CSN2 (COP9 signalosome complex subunit 2), Arabidopsis thaliana

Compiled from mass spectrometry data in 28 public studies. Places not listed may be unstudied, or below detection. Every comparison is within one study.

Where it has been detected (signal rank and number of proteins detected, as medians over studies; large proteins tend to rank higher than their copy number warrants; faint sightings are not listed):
- mature pollen  #580 of 3700 (1 study)
- root  #990 of 6600 (5 studies, 780 to 2400)
- seed  #1800 of 7800 (1 study)
- cell suspension culture  #1900 of 4800 (1 study)
- shoot  #2100 of 5200 (4 studies, 1400 to 3000)
- cultured cells  #1900 of 3500 (3 studies, 1700 to 2000)
- seedling  #2300 of 5100 (8 studies, middle half 2200 to 2600)
- whole plant  #2300 of 4900 (3 studies, 1700 to 3200)
- dry seed  #1900 of 2800 (1 study)

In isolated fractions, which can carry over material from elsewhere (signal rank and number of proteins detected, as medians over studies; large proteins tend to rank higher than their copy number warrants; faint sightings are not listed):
- cell suspension culture, soluble fraction  #1300 of 6000 (1 study)
- seed, polysomes  #1500 of 6400 (1 study)
- seed, monosomes  #1600 of 5900 (1 study)

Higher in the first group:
- pNHP2 line vs wild type — leaves of 28-day-old Arabidopsis thaliana plants — quantified only in pNHP2 (n=3)

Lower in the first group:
- imbibed (48 h) vs after-ripened seeds, monosomal fraction — seeds of Arabidopsis thaliana accession Cvi-0 — 2.9-fold (n=3)
- 72 h white light vs 0 h (etiolated) — whole seedlings of Arabidopsis thaliana Col-0 grown 3 days in the dark — 3.1-fold (n=3)
- 96 h white light vs 0 h (etiolated) — whole seedlings of Arabidopsis thaliana Col-0 grown 3 days in the dark — 3.5-fold (n=3)

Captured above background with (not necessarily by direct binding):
- 3HA-FBW2 pull-down in ago1-27 mutant vs Col-0 control — anti-HA immunoprecipitates from Arabidopsis thaliana seedlings — quantified only in FBW2 in ago1-27 (n=4)
- CHR4 pull-down vs YFP alone — GFP-trap pull-downs from nuclei of Arabidopsis thaliana shoot tissue — 3.7-fold (n=3)